**Coatomer subunit epsilon (TCDM_05074), Trypanosoma cruzi**

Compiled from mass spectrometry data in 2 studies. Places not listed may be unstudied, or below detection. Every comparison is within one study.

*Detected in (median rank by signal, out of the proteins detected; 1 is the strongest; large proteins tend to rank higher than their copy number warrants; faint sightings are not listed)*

  cultured cells (Trypanosoma cruzi with Rattus norvegicus): no. 640 of 3100 (1 study)
  cultured cells: no. 1100 of 3400 (2 studies, 890 to 1200)

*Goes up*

  Trypanosoma cruzi Sylvio X10 amastigotes purified from infected H9-C2 cardiomyocyte cultures vs Trypanosoma cruzi Sylvio X10 epimastigotes from axenic culture | amastigotes vs epimastigotes | 2.2x (n=4)
  Trypanosoma cruzi Sylvio X10 cell culture-derived trypomastigotes from infected H9-C2 cardiomyocyte cultures vs Trypanosoma cruzi Sylvio X10 epimastigotes from axenic culture | cell-derived trypomastigotes vs epimastigotes | 1.8x (n=4)